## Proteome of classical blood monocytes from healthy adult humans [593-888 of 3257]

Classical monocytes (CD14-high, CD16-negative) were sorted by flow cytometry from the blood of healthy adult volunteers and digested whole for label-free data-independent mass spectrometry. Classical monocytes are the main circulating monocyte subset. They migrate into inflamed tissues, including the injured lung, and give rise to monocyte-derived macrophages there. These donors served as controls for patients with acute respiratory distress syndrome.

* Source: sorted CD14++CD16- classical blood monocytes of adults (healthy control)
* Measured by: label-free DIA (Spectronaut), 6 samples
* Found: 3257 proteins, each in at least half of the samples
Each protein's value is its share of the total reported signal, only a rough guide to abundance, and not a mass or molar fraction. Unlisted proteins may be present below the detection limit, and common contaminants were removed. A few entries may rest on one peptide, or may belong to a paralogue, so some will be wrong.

* HNRNPUL1 [0.019%]
* DLST [0.019%]
* ELP4 [0.019%, detected in 3 of 6]
* RAB6A [0.019%]
* RAD23B [0.019%]
* CSK [0.019%]
* H2AC18 [0.018%]
* ANP32E [0.018%]
* BUB3 [0.018%]
* PCMT1 [0.018%]
* TPR [0.018%]
* OTUB1 [0.018%]
* S100A12 [0.018%]
* LCP2 [0.018%]
* LGALS3 [0.018%]
* XPO1 [0.018%]
* RBM39 [0.018%]
* RPS11 [0.018%]
* PABPN1 [0.018%]
* EWSR1 [0.018%]
* RARS1 [0.017%]
* PDCD4 [0.017%]
* IFI30 [0.017%]
* SCPEP1 [0.017%]
* ACTR1A [0.017%]
* KARS1 [0.017%]
* EIF3H [0.017%]
* PSMD11 [0.017%]
* ACIN1 [0.017%]
* LRRC59 [0.017%]
* DECR1 [0.017%]
* H2AC4/H2AC25 [0.017%]
* CSE1L [0.017%]
* SARS1 [0.017%]
* PSMA7 [0.017%]
* ITGB3 [0.017%]
* C1QBP [0.017%]
* UGP2 [0.017%]
* EIF4H [0.017%]
* RUVBL2 [0.017%]
* RAB5B [0.017%]
* EIF2S3 [0.017%]
* EIF3B [0.017%]
* RPS21 [0.017%]
* PSMC2 [0.017%]
* MTPN [0.016%]
* FKBP5 [0.016%]
* INPP5D [0.016%]
* FGG [0.016%]
* UQCRC1 [0.016%]
* ATP5PD [0.016%]
* QARS1 [0.016%]
* FEN1 [0.016%]
* RPL34 [0.016%]
* PHGDH [0.016%]
* SNRPA [0.016%]
* HADH [0.016%]
* SEC22B [0.016%]
* VAPA [0.016%]
* MAT2A [0.016%]
* NDUFS1 [0.016%]
* MTDH [0.016%]
* AP2M1 [0.016%]
* ALB [0.016%]
* PTK2B [0.016%]
* SMARCA5 [0.016%]
* ATP5MG [0.016%]
* SF3A3 [0.016%]
* GGH [0.016%]
* COX6B1 [0.016%]
* EIF4G1 [0.016%]
* USP7 [0.016%]
* PSMA3 [0.016%]
* EHD3 [0.016%]
* EHD4 [0.016%]
* ECHDC1 [0.015%]
* H1-0 [0.015%]
* RAB3D [0.015%]
* RPL38 [0.015%]
* MICAL1 [0.015%]
* FBL [0.015%]
* GMPS [0.015%]
* RNF213 [0.015%]
* ATL3 [0.015%]
* SRSF6 [0.015%]
* SUPT16H [0.015%]
* CD9 [0.015%]
* PSMA6 [0.015%]
* SEPTIN9 [0.015%]
* GIMAP4 [0.015%]
* PF4/PF4V1 [0.015%]
* FKBP15 [0.015%]
* RBBP4 [0.015%]
* HCFC1 [0.015%]
* RAB8A [0.015%]
* SERBP1 [0.015%]
* ST13 [0.015%]
* TPM1 [0.015%]
* ZNF207 [0.015%]
* NCKAP1L [0.015%]
* CPNE1 [0.015%]
* PDHB [0.015%]
* PLIN3 [0.015%]
* PSMC5 [0.015%]
* PSMC6 [0.015%]
* AP2B1 [0.014%]
* NAP1L1 [0.014%]
* EIF2S1 [0.014%]
* MAPKAPK3 [0.014%]
* GP1BA [0.014%]
* MIF [0.014%]
* NUP210 [0.014%]
* YWHAQ [0.014%]
* GRK2 [0.014%]
* SLC25A11 [0.014%]
* PAICS [0.014%]
* SNX2 [0.014%]
* SUN2 [0.014%]
* LMNA [0.014%]
* SMARCE1 [0.014%]
* PLEK [0.014%]
* NOP58 [0.014%]
* MYO18A [0.014%]
* COQ6 [0.014%]
* MLEC [0.014%]
* HMGB3 [0.014%]
* SNX3 [0.014%]
* PAK2 [0.014%]
* UBE2I [0.014%]
* FLOT1 [0.014%]
* DNAJC8 [0.014%]
* GLIPR2 [0.014%]
* EXOC2 [0.014%, detected in 5 of 6]
* MAPRE1 [0.014%]
* PECAM1 [0.014%]
* PDS5B [0.014%]
* AKR1A1 [0.014%]
* IL16 [0.014%]
* FCER1G [0.014%]
* RPL10 [0.014%]
* LMAN2 [0.014%]
* RPS4Y1 [0.014%]
* PSMC1 [0.014%]
* RPL30 [0.013%]
* CPT1A [0.013%]
* VPS4B [0.013%]
* MTA2 [0.013%]
* NPEPPS [0.013%]
* CPSF6 [0.013%]
* DCTN1 [0.013%]
* EIF3F [0.013%]
* NANS [0.013%]
* APBB1IP [0.013%]
* CTSH [0.013%]
* SRRT [0.013%]
* TLR2 [0.013%]
* ARHGEF11 [0.013%]
* HSD17B11 [0.013%]
* PRCP [0.013%]
* TCIRG1 [0.013%]
* PARVB [0.013%]
* YARS1 [0.013%]
* COX5A [0.013%]
* OAT [0.013%]
* CAD [0.013%]
* PPP2CA [0.013%]
* LAMTOR1 [0.013%]
* RANBP1 [0.013%]
* VPS13C [0.013%]
* ARL8B [0.013%]
* HMGN1 [0.013%]
* PCYT1A [0.013%]
* SRC [0.013%]
* PSMA4 [0.013%, detected in 5 of 6]
* MAGOHB [0.013%]
* RPL18A [0.013%]
* APRT [0.013%]
* ATP5MF [0.013%]
* ETHE1 [0.013%]
* TOLLIP [0.013%]
* DDX46 [0.013%]
* XRN2 [0.013%]
* CDV3 [0.013%]
* SEPTIN11 [0.013%]
* PDHA1 [0.013%]
* HEXA [0.013%]
* RPL35 [0.013%]
* SNX27 [0.013%]
* MGST2 [0.012%]
* AP3B1 [0.012%]
* RP2 [0.012%]
* LRP1 [0.012%]
* VPS26A [0.012%]
* TARDBP [0.012%]
* AP1M1 [0.012%]
* U2SURP [0.012%]
* GLB1 [0.012%]
* NUP93 [0.012%]
* ALDOC [0.012%]
* FARSA [0.012%]
* PSMD2 [0.012%]
* MYL1/MYL3 [0.012%]
* LRRC47 [0.012%]
* SKAP2 [0.012%]
* ACADM [0.012%]
* CYBA [0.012%]
* PSMA5 [0.012%]
* IMPDH2 [0.012%]
* MOB1B/MOB1A [0.012%]
* OGFR [0.012%]
* CRKL [0.012%]
* MOGS [0.012%]
* ADSS2 [0.012%]
* VCAN [0.012%]
* PSMC4 [0.012%]
* KIF5B [0.012%]
* BLVRB [0.012%]
* EIF3I [0.012%]
* TRA2B [0.012%]
* DHRS7 [0.012%]
* CAVIN2 [0.012%]
* OGDH [0.012%]
* RAB18 [0.012%]
* QKI [0.012%]
* PRKCB [0.012%]
* IARS1 [0.012%]
* ATP5F1D [0.011%]
* TMX1 [0.011%]
* ATP6V1G1 [0.011%]
* ALOX5AP [0.011%]
* NOP56 [0.011%]
* ADAR [0.011%]
* SAR1A [0.011%]
* PCNA [0.011%]
* GALK1 [0.011%]
* SACM1L [0.011%]
* AKR1B1 [0.011%]
* AP1G1 [0.011%]
* STK4 [0.011%]
* PEBP1 [0.011%]
* RTRAF [0.011%]
* CHMP4B [0.011%]
* OLA1 [0.011%]
* IDH3A [0.011%]
* PSMD13 [0.011%]
* PSME3 [0.011%]
* SNRPB/SNRPN [0.011%]
* ATP6V0D1 [0.011%]
* NDUFV1 [0.011%]
* SNX6 [0.011%]
* FKBP3 [0.011%]
* NUP205 [0.011%]
* TNPO1 [0.011%]
* CPNE2 [0.011%]
* TMEM109 [0.011%]
* DLD [0.011%]
* SCCPDH [0.011%]
* SEPTIN6 [0.011%]
* TMED10 [0.011%]
* STT3A [0.011%]
* ETF1 [0.011%]
* SNRPD3 [0.011%]
* GLRX [0.011%]
* PYGB [0.011%]
* PGM1 [0.011%]
* SHMT2 [0.011%]
* RPS6KA1 [0.011%]
* ATP2A3 [0.011%]
* LARS1 [0.011%]
* ATP6V1C1 [0.011%]
* COX4I1 [0.01%]
* RPS27L [0.01%]
* PSMD12 [0.01%]
* EVI2B [0.01%]
* ADISSP [0.01%]
* SSR1 [0.01%]
* BDH1 [0.01%, detected in 5 of 6]
* RABL3 [0.01%, detected in 4 of 6]
* SULT1A1 [0.01%]
* COLGALT1 [0.01%]
* SEC24C [0.01%]
* SCP2 [0.01%]
* DHRS4 [0.01%]
* MARS1 [0.01%]
* H2AX [0.01%, detected in 5 of 6]
* STK10 [0.01%]
* PSMB2 [0.01%]
* ATIC [0.01%]
* HLA-A [0.01%]
* SF1 [0.01%]
* FARSB [0.01%]
* USP14 [0.01%]
* COPE [0.01%]
* STAT3 [0.01%]
* CORO1B [0.01%]
* ATP5PB [0.01%]